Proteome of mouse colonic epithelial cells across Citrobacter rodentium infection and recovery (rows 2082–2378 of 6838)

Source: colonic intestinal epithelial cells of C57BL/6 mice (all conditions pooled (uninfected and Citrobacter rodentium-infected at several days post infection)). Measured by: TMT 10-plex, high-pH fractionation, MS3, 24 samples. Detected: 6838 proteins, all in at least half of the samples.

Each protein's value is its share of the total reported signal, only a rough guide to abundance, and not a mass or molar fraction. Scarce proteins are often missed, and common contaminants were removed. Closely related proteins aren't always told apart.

2082. Cmbl Carboxymethylenebutenolidase homolog — 100 ppm
2083. Use1 Vesicle transport protein USE1 — 100 ppm
2084. Usp10 Ubiquitin carboxyl-terminal hydrolase 10 — 100 ppm
2085. Eif3m Eukaryotic translation initiation factor 3 subunit M — 100 ppm
2086. Exoc2 Exocyst complex component 2 — 100 ppm
2087. Magt1 Dolichyl-diphosphooligosaccharide--protein glycosyltransferase subunit MAGT1 — 100 ppm
2088. Pawr PRKC apoptosis WT1 regulator protein — 100 ppm
2089. Ptk2 Focal adhesion kinase 1 — 100 ppm
2090. Ndufa6 NADH dehydrogenase [ubiquinone] 1 alpha subcomplex subunit 6 — 100 ppm
2091. Cyp20a1 Cytochrome P450 20A1 — 100 ppm
2092. Nop2 28S rRNA (cytosine-C(5))-methyltransferase — 100 ppm
2093. Scamp1 Secretory carrier-associated membrane protein 1 — 100 ppm
2094. Ctnnbl1 Beta-catenin-like protein 1 — 100 ppm
2095. Csk Tyrosine-protein kinase CSK — 100 ppm
2096. Cyp4f14 Leukotriene-B4 omega-hydroxylase 3 — 100 ppm
2097. Tbc1d2 TBC1 domain family member 2A — 100 ppm
2098. Galnt5 Polypeptide N-acetylgalactosaminyltransferase 5 — 100 ppm
2099. Tacc2 Transforming acidic coiled-coil-containing protein 2 — 100 ppm
2100. Cstf3 Cleavage stimulation factor subunit 3 — 100 ppm
2101. Nucks1 Nuclear ubiquitous casein and cyclin-dependent kinase substrate 1 — 100 ppm
2102. Arl1 ADP-ribosylation factor-like protein 1 — 100 ppm
2103. Eif4g3 Eukaryotic translation initiation factor 4 gamma 3 — 100 ppm
2104. Sppl2a Signal peptide peptidase-like 2A — 100 ppm
2105. Fcsk L-fucose kinase — 100 ppm
2106. Rhoa Transforming protein RhoA — 100 ppm
2107. Stk4 Serine/threonine-protein kinase 4 — 100 ppm
2108. Carhsp1 Calcium-regulated heat stable protein 1 — 100 ppm
2109. Ykt6 Synaptobrevin homolog YKT6 — 100 ppm
2110. Fermt2 Fermitin family homolog 2 — 100 ppm
2111. Ppig Peptidyl-prolyl cis-trans isomerase G — 100 ppm
2112. Psmd9 26S proteasome non-ATPase regulatory subunit 9 — 100 ppm
2113. Ces1 Liver carboxylesterase 1 — 100 ppm
2114. Sh3glb1 Endophilin-B1 — 100 ppm
2115. Heatr5b HEAT repeat-containing protein 5B — 100 ppm
2116. Gpr107 Protein GPR107 — 100 ppm
2117. Nmi N-myc-interactor — 100 ppm
2118. Cpsf2 Cleavage and polyadenylation specificity factor subunit 2 — 100 ppm
2119. Mprip Myosin phosphatase Rho-interacting protein — 100 ppm
2120. Edem3 ER degradation-enhancing alpha-mannosidase-like protein 3 — 100 ppm
2121. Plekhg3 Pleckstrin homology domain-containing family G member 3 — 100 ppm
2122. Man1b1 Endoplasmic reticulum mannosyl-oligosaccharide 1,2-alpha-mannosidase — 100 ppm
2123. Gosr1 Golgi SNAP receptor complex member 1 — 100 ppm
2124. Ppp1r14d Protein phosphatase 1 regulatory subunit 14D — 100 ppm
2125. Hint3 Adenosine 5'-monophosphoramidase HINT3 — 100 ppm
2126. Snrpc U1 small nuclear ribonucleoprotein C — 100 ppm
2127. Myzap Myocardial zonula adherens protein — 100 ppm
2128. Nae1 NEDD8-activating enzyme E1 regulatory subunit — 100 ppm
2129. Crk Adapter molecule crk — 100 ppm
2130. Arhgap5 Rho GTPase-activating protein 5 — 100 ppm
2131. Magohb Protein mago nashi homolog 2 — 100 ppm
2132. Fis1 Mitochondrial fission 1 protein — 100 ppm
2133. Sh3d21 SH3 domain-containing protein 21 — 100 ppm
2134. Msh2 DNA mismatch repair protein Msh2 — 100 ppm
2135. Mboat1 Membrane-bound glycerophospholipid O-acyltransferase 1 — 100 ppm
2136. Pigs GPI-anchor transamidase component PIGS — 100 ppm
2137. Slc4a4 Electrogenic sodium bicarbonate cotransporter 1 — 100 ppm
2138. Pak4 Serine/threonine-protein kinase PAK 4 — 100 ppm
2139. Rab32 Ras-related protein Rab-32 — 100 ppm
2140. Gmppb Mannose-1-phosphate guanylyltransferase catalytic subunit beta — 100 ppm
2141. Clpb Mitochondrial disaggregase — 100 ppm
2142. Acat2 Acetyl-CoA acetyltransferase, cytosolic — 100 ppm
2143. Ppp1r1b Protein phosphatase 1 regulatory subunit 1B — 100 ppm
2144. Ndufaf7 Protein arginine methyltransferase NDUFAF7, mitochondrial — 100 ppm
2145. Mrps12 Small ribosomal subunit protein uS12m — 100 ppm
2146. Znf598 E3 ubiquitin-protein ligase ZNF598 — 100 ppm
2147. Ubqln1 Ubiquilin-1 — 100 ppm
2148. Ada Adenosine deaminase — 100 ppm
2149. Fut2 Galactoside alpha-(1,2)-fucosyltransferase 2 — 100 ppm
2150. Tpm2 Tropomyosin beta chain — 100 ppm
2151. Emc3 ER membrane protein complex subunit 3 — 100 ppm
2152. Gripap1 GRIP1-associated protein 1 — 100 ppm
2153. Afg3l1 Mitochondrial inner membrane m-AAA protease component AFG3L1 — 100 ppm
2154. Adprh ADP-ribosylhydrolase ARH1 — 100 ppm
2155. Ghitm Growth hormone-inducible transmembrane protein — 100 ppm
2156. Elob Elongin-B — 100 ppm
2157. Egfr Epidermal growth factor receptor — 100 ppm
2158. Nup88 Nuclear pore complex protein Nup88 — 100 ppm
2159. F11r Junctional adhesion molecule A — 100 ppm
2160. Dis3 Exosome complex exonuclease RRP44 — 100 ppm
2161. Ppih Peptidyl-prolyl cis-trans isomerase H — 100 ppm
2162. Mrpl2 Large ribosomal subunit protein uL2m — 100 ppm
2163. Mrpl44 Large ribosomal subunit protein mL44 — 100 ppm
2164. Ttll12 Tubulin--tyrosine ligase-like protein 12 — 100 ppm
2165. Gnpnat1 Glucosamine 6-phosphate N-acetyltransferase — 100 ppm
2166. Sytl2 Synaptotagmin-like protein 2 — 100 ppm
2167. Rbm22 Pre-mRNA-splicing factor RBM22 — 100 ppm
2168. Dhodh Dihydroorotate dehydrogenase (quinone), mitochondrial — 100 ppm
2169. Eloc Elongin-C — 100 ppm
2170. Lims1 LIM and senescent cell antigen-like-containing domain protein 1 — 100 ppm
2171. Lmtk2 Serine/threonine-protein kinase LMTK2 — 100 ppm
2172. Emc10 ER membrane protein complex subunit 10 — 100 ppm
2173. Tp53bp1 TP53-binding protein 1 — 100 ppm
2174. Mrpl13 Large ribosomal subunit protein uL13m — 100 ppm
2175. Rbm12 RNA-binding protein 12 — 100 ppm
2176. Apoo MICOS complex subunit Mic26 — 100 ppm
2177. Thumpd1 THUMP domain-containing protein 1 — 100 ppm
2178. Atp2c1 Calcium-transporting ATPase type 2C member 1 — 100 ppm
2179. Eif3j2 Eukaryotic translation initiation factor 3 subunit J-B — 99 ppm
2180. Ndufa3 NADH dehydrogenase [ubiquinone] 1 alpha subcomplex subunit 3 — 99 ppm
2181. Trappc10 Trafficking protein particle complex subunit 10 — 99 ppm
2182. Spats2l SPATS2-like protein — 99 ppm
2183. Mapk14 Mitogen-activated protein kinase 14 — 99 ppm
2184. Scfd2 Sec1 family domain-containing protein 2 — 99 ppm
2185. Galm Galactose mutarotase — 99 ppm
2186. Exoc8 Exocyst complex component 8 — 99 ppm
2187. Srsf6 Serine/arginine-rich splicing factor 6 — 99 ppm
2188. Gapvd1 GTPase-activating protein and VPS9 domain-containing protein 1 — 99 ppm
2189. Mecp2 Methyl-CpG-binding protein 2 — 99 ppm
2190. Gga1 ADP-ribosylation factor-binding protein GGA1 — 99 ppm
2191. Tlr3 Toll-like receptor 3 — 99 ppm
2192. Mpc2 Mitochondrial pyruvate carrier 2 — 98 ppm
2193. Mvd Diphosphomevalonate decarboxylase — 98 ppm
2194. Lactb Serine beta-lactamase-like protein LACTB, mitochondrial — 98 ppm
2195. Impdh2 Inosine-5'-monophosphate dehydrogenase 2 — 98 ppm
2196. Synpo Synaptopodin — 98 ppm
2197. Ptprc Receptor-type tyrosine-protein phosphatase C — 98 ppm
2198. Zmpste24 CAAX prenyl protease 1 homolog — 98 ppm
2199. Utp14a U3 small nucleolar RNA-associated protein 14 homolog A — 98 ppm
2200. Rrp12 RRP12-like protein — 98 ppm
2201. Dctn4 Dynactin subunit 4 — 98 ppm
2202. Gstz1 Maleylacetoacetate isomerase — 98 ppm
2203. Pqbp1 Polyglutamine-binding protein 1 — 98 ppm
2204. Snf8 Vacuolar-sorting protein SNF8 — 98 ppm
2205. Ppp1r9b Neurabin-2 — 98 ppm
2206. Elac2 Zinc phosphodiesterase ELAC protein 2 — 98 ppm
2207. Atg3 Ubiquitin-like-conjugating enzyme ATG3 — 98 ppm
2208. Myh10 Myosin-10 — 98 ppm
2209. Ptgr2 Prostaglandin reductase 2 — 98 ppm
2210. Suox Sulfite oxidase, mitochondrial — 98 ppm
2211. Pdpr Pyruvate dehydrogenase phosphatase regulatory subunit, mitochondrial — 98 ppm
2212. Atp6v0a2 V-type proton ATPase 116 kDa subunit a 2 — 97 ppm
2213. Otud4 OTU domain-containing protein 4 — 97 ppm
2214. Arfgap2 ADP-ribosylation factor GTPase-activating protein 2 — 97 ppm
2215. Eefsec Selenocysteine-specific elongation factor — 97 ppm
2216. Srsf7 Serine/arginine-rich splicing factor 7 — 97 ppm
2217. Pabpn1 Polyadenylate-binding protein 2 — 97 ppm
2218. Gna14 Guanine nucleotide-binding protein subunit alpha-14 — 97 ppm
2219. Snx9 Sorting nexin-9 — 97 ppm
2220. P2rx4 P2X purinoceptor 4 — 97 ppm
2221. Gtpbp4 GTP-binding protein 4 — 97 ppm
2222. Tppp Tubulin polymerization-promoting protein — 97 ppm
2223. Emd Emerin — 97 ppm
2224. Exoc1 Exocyst complex component 1 — 97 ppm
2225. Txndc17 Thioredoxin domain-containing protein 17 — 96 ppm
2226. Ash2l Set1/Ash2 histone methyltransferase complex subunit ASH2 — 96 ppm
2227. Cdcp1 CUB domain-containing protein 1 — 96 ppm
2228. Lrrc40 Leucine-rich repeat-containing protein 40 — 96 ppm
2229. Fdxr NADPH:adrenodoxin oxidoreductase, mitochondrial — 96 ppm
2230. Tbc1d8b TBC1 domain family member 8B — 96 ppm
2231. Gphn Gephyrin — 96 ppm
2232. Arhgef5 Rho guanine nucleotide exchange factor 5 — 96 ppm
2233. Dhx32 Putative pre-mRNA-splicing factor ATP-dependent RNA helicase DHX32 — 96 ppm
2234. Sult1c2 Sulfotransferase 1C2 — 96 ppm
2235. Galnt6 Polypeptide N-acetylgalactosaminyltransferase 6 — 96 ppm
2236. Dhx30 ATP-dependent RNA helicase DHX30 — 96 ppm
2237. Mycbp c-Myc-binding protein — 96 ppm
2238. Med1 Mediator of RNA polymerase II transcription subunit 1 — 96 ppm
2239. Map2k2 Dual specificity mitogen-activated protein kinase kinase 2 — 95 ppm
2240. Prkaa2 5'-AMP-activated protein kinase catalytic subunit alpha-2 — 95 ppm
2241. Trappc12 Trafficking protein particle complex subunit 12 — 95 ppm
2242. Tnc Tenascin — 95 ppm
2243. Msi2 RNA-binding protein Musashi homolog 2 — 95 ppm
2244. Cpox Oxygen-dependent coproporphyrinogen-III oxidase, mitochondrial — 95 ppm
2245. Cope Coatomer subunit epsilon — 95 ppm
2246. Vps35l VPS35 endosomal protein-sorting factor-like — 95 ppm
2247. Arglu1 Arginine and glutamate-rich protein 1 — 95 ppm
2248. Gpt Alanine aminotransferase 1 — 95 ppm
2249. Micu2 Calcium uptake protein 2, mitochondrial — 95 ppm
2250. Trmt1l tRNA (guanine(27)-N(2))-dimethyltransferase — 95 ppm
2251. Nudt19 Acyl-coenzyme A diphosphatase NUDT19 — 95 ppm
2252. Isy1 Pre-mRNA-splicing factor ISY1 homolog — 95 ppm
2253. Eif4a2 Eukaryotic initiation factor 4A-II — 95 ppm
2254. Nhlrc2 NHL repeat-containing protein 2 — 95 ppm
2255. Stag2 Cohesin subunit SA-2 — 95 ppm
2256. Rexo2 Oligoribonuclease, mitochondrial — 95 ppm
2257. Pip4k2c Phosphatidylinositol 5-phosphate 4-kinase type-2 gamma — 95 ppm
2258. Ppie Peptidyl-prolyl cis-trans isomerase E — 95 ppm
2259. Ubxn4 UBX domain-containing protein 4 — 94 ppm
2260. Rab8a Ras-related protein Rab-8A — 94 ppm
2261. Sipa1l1 Signal-induced proliferation-associated 1-like protein 1 — 94 ppm
2262. Arpin Arpin — 94 ppm
2263. Rbm28 RNA-binding protein 28 — 94 ppm
2264. Cad Multifunctional protein CAD — 94 ppm
2265. Gadd45gip1 Large ribosomal subunit protein mL64 — 94 ppm
2266. Ehmt1 Histone-lysine N-methyltransferase EHMT1 — 94 ppm
2267. Ppp2r5a Serine/threonine-protein phosphatase 2A 56 kDa regulatory subunit alpha isoform — 94 ppm
2268. Arhgef7 Rho guanine nucleotide exchange factor 7 — 94 ppm
2269. Rad21 Double-strand-break repair protein rad21 homolog — 94 ppm
2270. Gnas Guanine nucleotide-binding protein G(s) subunit alpha isoforms short — 94 ppm
2271. Srsf5 Serine/arginine-rich splicing factor 5 — 94 ppm
2272. Mboat7 Membrane-bound acylglycerophosphatidylinositol O-acyltransferase MBOAT7 — 94 ppm
2273. Dhrs7b Dehydrogenase/reductase SDR family member 7B — 94 ppm
2274. Nit1 Deaminated glutathione amidase — 94 ppm
2275. Clasp1 CLIP-associating protein 1 — 94 ppm
2276. Rhob Rho-related GTP-binding protein RhoB — 94 ppm
2277. D17h6s53e Uncharacterized protein C6orf47 homolog — 94 ppm
2278. Trmt10c tRNA methyltransferase 10 homolog C — 94 ppm
2279. Ccdc22 Coiled-coil domain-containing protein 22 — 93 ppm
2280. Mrps17 Small ribosomal subunit protein uS17m — 93 ppm
2281. Rcor1 REST corepressor 1 — 93 ppm
2282. Psmb7 Proteasome subunit beta type-7 — 93 ppm
2283. Fnbp1l Formin-binding protein 1-like — 93 ppm
2284. Gtf2i General transcription factor II-I — 93 ppm
2285. Txnrd2 Thioredoxin reductase 2, mitochondrial — 93 ppm
2286. Erc1 ELKS/Rab6-interacting/CAST family member 1 — 93 ppm
2287. Rpl22 Large ribosomal subunit protein eL22 — 93 ppm
2288. Adam17 Disintegrin and metalloproteinase domain-containing protein 17 — 93 ppm
2289. Fmo5 Flavin-containing monooxygenase 5 — 93 ppm
2290. Ppp1r7 Protein phosphatase 1 regulatory subunit 7 — 93 ppm
2291. Epb41l4b Band 4.1-like protein 4B — 93 ppm
2292. Inpp5j Phosphatidylinositol 4,5-bisphosphate 5-phosphatase A — 93 ppm
2293. Ceacam1 Cell adhesion molecule CEACAM1 — 93 ppm
2294. Sil1 Nucleotide exchange factor SIL1 — 93 ppm
2295. Cdk13 Cyclin-dependent kinase 13 — 93 ppm
2296. Wars2 Tryptophan--tRNA ligase, mitochondrial — 93 ppm
2297. Atp2c2 Calcium-transporting ATPase type 2C member 2 — 93 ppm
2298. Scyl2 SCY1-like protein 2 — 93 ppm
2299. Cox15 Heme A synthase COX15 — 93 ppm
2300. Rabgef1 Rab5 GDP/GTP exchange factor — 93 ppm
2301. Pfdn2 Prefoldin subunit 2 — 93 ppm
2302. Arhgef10l Rho guanine nucleotide exchange factor 10-like protein — 92 ppm
2303. Isoc1 Isochorismatase domain-containing protein 1 — 92 ppm
2304. Ripk1 Receptor-interacting serine/threonine-protein kinase 1 — 92 ppm
2305. Mep1b Meprin A subunit beta — 92 ppm
2306. Fga Fibrinogen alpha chain — 92 ppm
2307. IntS13 Integrator complex subunit 13 — 92 ppm
2308. Pold1 DNA polymerase delta catalytic subunit — 92 ppm
2309. Rnf114 E3 ubiquitin-protein ligase RNF114 — 92 ppm
2310. Wdr33 pre-mRNA 3' end processing protein WDR33 — 92 ppm
2311. Cactin Splicing factor Cactin — 92 ppm
2312. Chmp1a Charged multivesicular body protein 1a — 92 ppm
2313. Rrm1 Ribonucleoside-diphosphate reductase large subunit — 92 ppm
2314. Inf2 Inverted formin-2 — 92 ppm
2315. Mgat4a Alpha-1,3-mannosyl-glycoprotein 4-beta-N-acetylglucosaminyltransferase A — 92 ppm
2316. Vps36 Vacuolar protein-sorting-associated protein 36 — 92 ppm
2317. Sh3kbp1 SH3 domain-containing kinase-binding protein 1 — 92 ppm
2318. Prodh Proline dehydrogenase 1, mitochondrial — 92 ppm
2319. Lyn Tyrosine-protein kinase Lyn — 92 ppm
2320. Pex19 Peroxisomal biogenesis factor 19 — 92 ppm
2321. Ylpm1 YLP motif-containing protein 1 — 91 ppm
2322. Csnk2a2 Casein kinase II subunit alpha' — 91 ppm
2323. Atl2 Atlastin-2 — 91 ppm
2324. Gcg Pro-glucagon — 91 ppm
2325. Gmppa Mannose-1-phosphate guanylyltransferase regulatory subunit alpha — 91 ppm
2326. Psmd7 26S proteasome non-ATPase regulatory subunit 7 — 91 ppm
2327. Eml2 Echinoderm microtubule-associated protein-like 2 — 91 ppm
2328. Mgat2 Alpha-1,6-mannosyl-glycoprotein 2-beta-N-acetylglucosaminyltransferase — 91 ppm
2329. Blvrb Flavin reductase (NADPH) — 91 ppm
2330. Pspc1 Paraspeckle component 1 — 91 ppm
2331. Cc2d1a Coiled-coil and C2 domain-containing protein 1A — 91 ppm
2332. Shroom2 Protein Shroom2 — 91 ppm
2333. Cnot3 CCR4-NOT transcription complex subunit 3 — 91 ppm
2334. Nenf Neudesin — 91 ppm
2335. Rdh14 Retinol dehydrogenase 14 — 91 ppm
2336. Dcps m7GpppX diphosphatase — 91 ppm
2337. Zbtb7b Zinc finger and BTB domain-containing protein 7B — 91 ppm
2338. Kdsr 3-ketodihydrosphingosine reductase — 91 ppm
2339. Mgat5 Alpha-1,6-mannosylglycoprotein 6-beta-N-acetylglucosaminyltransferase A — 91 ppm
2340. Gba1 Lysosomal acid glucosylceramidase — 91 ppm
2341. Pde12 2',5'-phosphodiesterase 12 — 91 ppm
2342. Acot7 Cytosolic acyl coenzyme A thioester hydrolase — 90 ppm
2343. Gtpbp1 GTP-binding protein 1 — 90 ppm
2344. Tmed4 Transmembrane emp24 domain-containing protein 4 — 90 ppm
2345. Cenpv Centromere protein V — 90 ppm
2346. Arfgap1 ADP-ribosylation factor GTPase-activating protein 1 — 90 ppm
2347. Cavin1 Caveolae-associated protein 1 — 90 ppm
2348. Lamp1 Lysosome-associated membrane glycoprotein 1 — 90 ppm
2349. Cert1 Ceramide transfer protein — 90 ppm
2350. Rbm5 RNA-binding protein 5 — 90 ppm
2351. Ube2j1 Ubiquitin-conjugating enzyme E2 J1 — 90 ppm
2352. Hnf4a Hepatocyte nuclear factor 4-alpha — 90 ppm
2353. Tbc1d15 TBC1 domain family member 15 — 90 ppm
2354. Ilvbl 2-hydroxyacyl-CoA lyase 2 — 90 ppm
2355. Prkar1a cAMP-dependent protein kinase type I-alpha regulatory subunit — 90 ppm
2356. Irf2bpl Probable E3 ubiquitin-protein ligase IRF2BPL — 89 ppm
2357. Pfas Phosphoribosylformylglycinamidine synthase — 89 ppm
2358. Smarcd2 SWI/SNF-related matrix-associated actin-dependent regulator of chromatin subfamily D member 2 — 89 ppm
2359. Slc39a7 Zinc transporter SLC39A7 — 89 ppm
2360. Tsn Translin — 89 ppm
2361. Stam Signal transducing adapter molecule 1 — 89 ppm
2362. Ptpn12 Tyrosine-protein phosphatase non-receptor type 12 — 89 ppm
2363. Rpa1 Replication protein A 70 kDa DNA-binding subunit — 89 ppm
2364. Ndrg3 Protein NDRG3 — 89 ppm
2365. Ndufaf5 Arginine-hydroxylase NDUFAF5, mitochondrial — 89 ppm
2366. Chst4 Carbohydrate sulfotransferase 4 — 89 ppm
2367. Sh3bgrl Adapter Sh3bgrl — 89 ppm
2368. Rap1gap2 Rap1 GTPase-activating protein 2 — 89 ppm
2369. Asns Asparagine synthetase [glutamine-hydrolyzing] — 89 ppm
2370. Paxbp1 PAX3- and PAX7-binding protein 1 — 89 ppm
2371. Ints4 Integrator complex subunit 4 — 89 ppm
2372. Retsat All-trans-retinol 13,14-reductase — 89 ppm
2373. Tiprl TIP41-like protein — 88 ppm
2374. Srsf2 Serine/arginine-rich splicing factor 2 — 88 ppm
2375. Bag6 Large proline-rich protein BAG6 — 88 ppm
2376. Ehd2 EH domain-containing protein 2 — 88 ppm
2377. Celf1 CUGBP Elav-like family member 1 — 88 ppm
2378. Coq4 Ubiquinone biosynthesis protein COQ4 homolog, mitochondrial — 88 ppm